**Vitis vinifera CCT-theta (VIT_08s0007g07460)**

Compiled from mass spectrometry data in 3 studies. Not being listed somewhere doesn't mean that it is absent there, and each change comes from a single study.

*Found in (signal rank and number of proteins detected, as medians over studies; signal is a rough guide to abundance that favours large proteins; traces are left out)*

berry mesocarp | no. 270 of 1400 (1 study)
berry skin | no. 260 of 1000 (1 study)
berry skin (Vitis vinifera with Vitis berlandieri with Vitis riparia) | no. 270 of 1000 (1 study)
leaf (Vitis vinifera with Grapevine red blotch virus) | no. 460 of 3000 (1 study)
young leaf (Vitis vinifera with Grapevine red blotch virus) | no. 450 of 2400 (1 study)
leaf | no. 510 of 2900 (1 study)
young leaf | no. 550 of 2400 (1 study)
berry skin (Vitis vinifera with Vitis labrusca) | no. 380 of 820 (1 study)
leaf petiole (Vitis vinifera with Grapevine red blotch virus) | no. 1200 of 4000 (1 study)
leaf petiole | no. 1600 of 3900 (1 study)